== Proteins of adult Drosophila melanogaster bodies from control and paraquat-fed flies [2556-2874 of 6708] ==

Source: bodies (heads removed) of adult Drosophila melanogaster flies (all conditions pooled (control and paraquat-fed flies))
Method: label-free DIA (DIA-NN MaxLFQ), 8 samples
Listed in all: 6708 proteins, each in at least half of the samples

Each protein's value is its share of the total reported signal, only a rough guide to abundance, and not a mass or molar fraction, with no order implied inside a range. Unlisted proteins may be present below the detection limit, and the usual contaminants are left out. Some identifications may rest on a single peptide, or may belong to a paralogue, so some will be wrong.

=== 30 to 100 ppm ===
symbol	description
anon-EST:Posey214	Complex I-9kD
CNPYb	Canopy b
CSN5	COP9 signalosome complex subunit 5
Hao	FMN hydroxy acid dehydrogenase domain-containing protein
HDAC1	Histone deacetylase HDAC1
mRpS35	LD06441p
mst101(2)	Uncharacterized protein
Pfdn5	Probable prefoldin subunit 5
Sac1	Phosphatidylinositol-3-phosphatase SAC1
Tim23	SD19278p
Ttd14	TRPL translocation defect protein 14

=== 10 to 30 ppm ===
gene_name	name
24639695	Uncharacterized protein
ABCG1	SD03967p
Abp1	Drebrin-like protein
Acbp5	Acyl-CoA binding protein 5
Acsx3	Acyl-CoA synthetase X3
Alg2	Alpha-1,3/1,6-mannosyltransferase ALG2
alpha-Est8	Carboxylic ester hydrolase
Amacr	Alpha-methylacyl-CoA racemase, isoform A
Ance-4	Angiotensin-converting enzyme
anon-WO0140519.63	RH58587p
anon-WO0144478.10	N-acetylgalactosaminide beta-1,3-galactosyltransferase
AP-1gamma	AP-1 complex subunit gamma
AP-1mu	Adaptor protein complex 1, mu subunit
Arpc5	Actin-related protein 2/3 complex subunit 5
Atg3	Autophagy-related 3
Atg4a	Cysteine protease
ATPsynGL	ATP synthase subunit
bbc	Bb in a boxcar, isoform C
BcDNA:AT01695	AT01695p
BcDNA:AT19071	AT19071p
BcDNA:RE30346	Uncharacterized protein, isoform C
BcDNA:RH33060	RH33060p
bond	Elongation of very long chain fatty acids protein
brp	Bruchpilot, isoform J
c11.1	C11.1, isoform A
cact	NF-kappa-B inhibitor cactus
CAH9	Carbonic anhydrase
CalpB	Calpain-B
CanA1	Serine/threonine-protein phosphatase 2B catalytic subunit 1
CASK	Peripheral plasma membrane protein CASK
casp	Caspar, isoform A
Cbp20	Nuclear cap-binding protein subunit 2
Ccm3	Cerebral cavernous malformation 3
Cftr	CF transmembrane conductance regulator, isoform A
CG11007	Thioredoxin-related transmembrane protein 2 homolog
cg12288	RRM domain-containing protein
CG13818	Uncharacterized protein, isoform E
CG14043	KIF-binding protein
CG14100	rRNA methyltransferase 3, mitochondrial
CG14286	UPF0488 protein CG14286
CG15018	LP22879p
CG15891	GH18658p
CG17837	GH12395p
CG1827	Putative N(4)-(beta-N-acetylglucosaminyl)-L-asparaginase CG1827
CG18335	CIMIP2 protein CG18335
CG32516	Lipid droplet defective, isoform E
CG32950	Uncharacterized protein, isoform A
CG33090	Non-lysosomal glucosylceramidase
CG5356	U6 snRNA-associated Sm-like protein LSm4
CG5382	Zinc finger protein-like 1 homolog
CG5928-RA	RE75078p
CG5969	Vacuolar ATPase assembly integral membrane protein VMA21 homolog
CG6263	Phospholipid-transporting ATPase
CG7218	Protein TAPT1 homolog
CG7553	Procollagen-proline 4-dioxygenase
CG7611	WD repeat-containing protein 26 homolog
CG7647	Carboxypeptidase
CG8230	Dymeclin
CHMP2B	Charged multivesicular body protein 2b
chp	Chaoptin
cib	Ciboulot, isoform A
Cka	Connector of kinase to AP-1, isoform E
Cnx14D	Calnexin 14D
Cpr64Ad	Cuticular protein 64Ad
CSN1b	COP9 signalosome complex subunit 1b
CSN6	COP9 signalosome complex subunit 6
CT10168	GH05102p
CT42569	Elongation of very long chain fatty acids protein
Ctl1	Choline transporter-like 1
cu	Nocturnin
Cul2	Cullin 2, isoform A
Cyp4d20	Probable cytochrome P450 4d20
Cyp6a13	Probable cytochrome P450 6a13
Cyp6a21	Probable cytochrome P450 6a21
Cyp9h1	Probable cytochrome P450 9h1
Daao2	D-amino acid oxidase 2, isoform A
dally	Division abnormally delayed protein
DCTN4-p62	Dynactin 4, p62 subunit
Ddc	Aromatic-L-amino-acid decarboxylase
Ddrgk1	DDRGK domain-containing protein 1
Diedel3	Diedel 3, isoform A
Dmel\CG10587	Uncharacterized protein, isoform C
Dmel\CG10657	LD40136p
Dmel\CG10748	Malate dehydrogenase
Dmel\CG11241	Alanine--glyoxylate aminotransferase 2, mitochondrial
Dmel\CG11414	RING-type E3 ubiquitin transferase
Dmel\CG11635	LP02810p
Dmel\CG11791	GH19563p
Dmel\CG12020	J domain-containing protein
Dmel\CG12268	Fatty acyl-CoA reductase
Dmel\CG12567	LD01937p
Dmel\CG12576	RE18169p
Dmel\CG12926	FI02944p
Dmel\CG13309	Chitin-binding type-2 domain-containing protein
Dmel\CG13326	GH11924p
Dmel\CG14183	GH08353p
Dmel\CG14607	FI18455p1
Dmel\CG14615	RE68036p
Dmel\CG14641	Pre-mRNA-splicing factor RBM22
Dmel\CG14658	AT12891p
Dmel\CG14778	Protein sym1
Dmel\CG1486	Pyridoxal-dependent decarboxylase domain-containing protein 1
Dmel\CG15155	Uncharacterized protein, isoform A
Dmel\CG15456	Migration and invasion enhancer 1
Dmel\CG15602	IP09819p
Dmel\CG15739	RE04130p
Dmel\CG1578	ATP-binding domain-containing protein 4
Dmel\CG1636	LD42063p
Dmel\CG16721	LD23868p
Dmel\CG1673	Branched-chain-amino-acid aminotransferase
Dmel\CG17111	FI17836p1
Dmel\CG2698	Uncharacterized protein, isoform D
Dmel\CG3106	GH10201p
Dmel\CG31077	Chitin-binding type-2 domain-containing protein
Dmel\CG31161	FI06006p
Dmel\CG31515	BPTI/Kunitz inhibitor domain-containing protein
Dmel\CG31705	BcDNA.GH07269
Dmel\CG32195	Uncharacterized protein, isoform A
Dmel\CG3246	FI04421p
Dmel\CG33235	Uncharacterized protein
Dmel\CG3982	Uncharacterized protein
Dmel\CG46298	Uncharacterized protein, isoform A
Dmel\CG4884	MIP05919p
Dmel\CG5068	Protein phosphatase methylesterase 1
Dmel\CG5265	Carn_acyltransf domain-containing protein
Dmel\CG5646	SD08189p
Dmel\CG6034	Amino_oxidase domain-containing protein
Dmel\CG6168	Glutaminyl-peptide cyclotransferase
Dmel\CG6357	Cathepsin propeptide inhibitor domain-containing protein
Dmel\CG6583	Protein quiver
Dmel\CG6629	Succinate dehydrogenase cytochrome b560 subunit, mitochondrial
Dmel\CG6766	Endoplasmic reticulum lectin 1
Dmel\CG7556	GH07340p
Dmel\CG7656	FI11905p
Dmel\CG8060	BTB domain-containing protein
Dmel\CG8067	Arginine-hydroxylase NDUFAF5, mitochondrial
Dmel\CG8097	RE16047p
Dmel\CG8379	LD33793p
Dmel\CG8774	Aminopeptidase
Dmel\CG8927	Uncharacterized protein, isoform C
Dmel\CG9389	Inositol-phosphate phosphatase
Dmel\CG9581	GH19483p
Dmel\CG9641	LD20423p
DmRH5	RNA helicase
DmTOM1	GH05942p
dod	Putative peptidyl-prolyl cis-trans isomerase dodo
Dph5	Diphthine methyl ester synthase
Dsor1	Dual specificity mitogen-activated protein kinase kinase dSOR1
Eglp2	Entomoglyceroporin 2, isoform C
eIF5	Eukaryotic translation initiation factor 5
eIF6	Eukaryotic translation initiation factor 6
elav	Protein elav
elm	Ethanol sensitive with low memory, isoform A
Elp6	Elongator complex protein 6
EMC6	ER membrane protein complex subunit 6
Enoph	Enolase-phosphatase E1
ens	Ensconsin, isoform F
Ent2	Equilibrative nucleoside transporter 2, isoform A
EP(3)3622	LD45603p
Eps-15	Epidermal growth factor receptor pathway substrate clone 15, isoform A
Fatp2	Fatty acid transport protein 2, isoform D
fest	FI19908p1
fh	Frataxin homolog, mitochondrial
Fuca	Putative alpha-L-fucosidase
Gal	Acid beta-galactosidase
GckIII	non-specific serine/threonine protein kinase
Gfat1	Glutamine--fructose-6-phosphate transaminase (isomerizing)
gfzf	GST-containing FLYWCH zinc-finger protein
Ggamma1	Guanine nucleotide-binding protein subunit gamma-1
Gmer	Probable GDP-L-fucose synthase
gNacalpha	GH09281p
GNBP3	Gram-negative bacteria-binding protein 3
Gnpnat	Probable glucosamine 6-phosphate N-acetyltransferase
Gp210	Nuclear pore membrane glycoprotein 210
GXIVsPLA2	GXIVsPLA2, isoform A
Hn	Protein henna
hook	Protein hook
Hsc70-2	Heat shock 70 kDa protein cognate 2
HtrA2	Serine protease HTRA2, mitochondrial
ifc	Sphingolipid delta(4)-desaturase DES1
Jhbp7	Juvenile hormone binding protein 7
Kdsr	3-dehydrosphinganine reductase
KFase	Kynurenine formamidase
kl-2	Male fertility factor kl2
knon	ATP synthase subunit d, mitochondrial
krz	Kurtz arrestin
Ktl	GH08630p
l(1)G0320	Signal sequence receptor subunit alpha
l(3)02640	Hydroxymethylbilane synthase
lig	Protein lingerer
LManI	Alpha-mannosidase
lobo	Coiled-coil domain-containing protein lobo
Lrpprc2	EG:BACN32G11.3 protein
Mdr65	Multidrug resistance protein homolog 65
mdy	O-acyltransferase
Menl-1	Malic enzyme
MESK2	GH09802p
mfrn	Mitoferrin
MFS3	Major facilitator superfamily transporter 3
mgl	Megalin, isoform A
MICU3	Mitochondrial calcium uptake 3, isoform D
mlt	GH13040p
mRpL15	39S ribosomal protein L15, mitochondrial
mRpL17	39S ribosomal protein L17, mitochondrial
mRpL3	Mitochondrial ribosomal protein L3
mRpL41	Large ribosomal subunit protein mL41
mRpL42	Mitochondrial ribosomal protein L42, isoform A
mRpL44	Mitochondrial ribosomal protein L44
mRpL51	Large ribosomal subunit protein mL51
mRpL9	Large ribosomal subunit protein bL9m
mRpS18A	Large ribosomal subunit protein mL66
mRpS18B	28S ribosomal protein S18-2, mitochondrial
mRpS21	Mitochondrial ribosomal protein S21, isoform A
mRpS6	Small ribosomal subunit protein bS6m
mRpS7	Small ribosomal subunit protein uS7m
mRRF1	Ribosome-recycling factor, mitochondrial
Msr-110	Msr-110, isoform C
MsrA	Peptide methionine sulfoxide reductase
NAT1	NAT1, isoform D
Nepl19	Neprilysin-like 19
NEST:bs21e09	Mitochondrial pyruvate carrier
Nha1	Na[+]/H[+] hydrogen antiporter 1, isoform A
nmdyn-D7	FI21821p1
norpA	1-phosphatidylinositol 4,5-bisphosphate phosphodiesterase
Nubpl	Iron-sulfur cluster transfer protein Nubpl
Nup98-96	Nuclear pore complex protein Nup98-Nup96
Oatp58Da	Solute carrier organic anion transporter family member
Oatp58Dc	Solute carrier organic anion transporter family member
obst-A	LD43683p
pch2	LD24646p
Pcyt1	choline-phosphate cytidylyltransferase
Pdh	Fat body protein 2
Pfdn2	Probable prefoldin subunit 2
Pfdn4	Probable prefoldin subunit 4
Pgant6	N-acetylgalactosaminyltransferase 6
Pgant9	Putative polypeptide N-acetylgalactosaminyltransferase 9
pHCl-1	pH-sensitive chloride channel 1, isoform N
Phyhd1	Uncharacterized protein
Pi3K68D	Phosphatidylinositol-4-phosphate 3-kinase
PlexA	Plexin A, isoform A
Polr2H	DNA-directed RNA polymerases I, II, and III subunit RPABC3
Ppm1	protein-serine/threonine phosphatase
Ppr-Y	Dynein axonemal assembly factor 1 homolog
Prp19	Pre-mRNA-processing factor 19
Pss	Phosphatidylserine synthase
PTPMT1	Phosphatidylglycerophosphatase and protein-tyrosine phosphatase 1
puml	Pummelig, isoform A
qsm	GH08941p
r-l	Uridine 5'-monophosphate synthase
Rab39	FI07418p
Rab4	Small monomeric GTPase
RabGGTa	Geranylgeranyl transferase type-2 subunit alpha
Rfk	Putative riboflavin kinase
Rim2	Mitochondrial carrier protein Rim2
Rrp40	Exosome complex component RRP40
SamDC	S-adenosylmethionine decarboxylase proenzyme
sau	Golgi phosphoprotein 3 homolog sauron
scb	Integrin alpha-PS3
SelR	Methionine-R-sulfoxide reductase B1
Semp1	Seminal metalloprotease 1
Sf3b3	Splicing factor 3B subunit 3
shop	Sulfite oxidase, mitochondrial
sky	GTPase-activating protein skywalker
Slik	Sterile20-like kinase, isoform B
SmD1	Probable small nuclear ribonucleoprotein Sm D1
SmD3	Small nuclear ribonucleoprotein Sm D3
snf	U1 small nuclear ribonucleoprotein A
spag	RNA polymerase II-associated protein 3
SPARC	BM-40
spdi	FI18193p1
SPoCk	Secretory pathway calcium atpase, isoform G
Ssrp	FACT complex subunit Ssrp1
tacc	Transforming acidic coiled-coil protein, isoform K
Tailor	Terminal uridylyltransferase Tailor
Tep2	CD109 antigen
TM9SF2	Transmembrane 9 superfamily member
Tmem186	Transmembrane protein 186
to	Protein takeout
Top2	DNA topoisomerase 2
TORIP	LD31235p
Torsin	Torsin-like protein
Trax	FI16517p1
trc	Serine/threonine-protein kinase tricornered
TrpRS	Tryptophanyl-tRNA synthetase
tsu	RNA-binding protein 8A
Uba2	SUMO-activating enzyme subunit
Ubc7	Ubiquitin-conjugating enzyme E2 G2
UbcE2H	Ubiquitin-conjugating enzyme E2 H
Uck	Uridine-cytidine kinase
Ufl1	E3 UFM1-protein ligase 1 homolog
Ugt37A2	UDP-glycosyltransferase family 37 member A2
Ugt37A3	UDP-glycosyltransferase family 37 member A3
uif	Uninflatable, isoform C
unc-45	FI21225p1
Upf2	RE04053p
Uro	Uricase
Usp30	Ubiquitin carboxyl-terminal hydrolase 30 homolog
Vha16-1	V-type proton ATPase 16 kDa proteolipid subunit c
Vps20	Vacuolar protein sorting 20, isoform A
Vps24	GH14561p
waw	Translation factor waclaw, mitochondrial
Wbp2	WW domain binding protein 2, isoform E
woc	Without children, isoform B
yellow-e	RE55542p
yellow-f2	L-dopachrome tautomerase yellow-f2
yin	Peptide transporter family 1
Yod1	Ubiquitin thioesterase Otu1
Zn72D	Zinc-finger protein at 72D, isoform B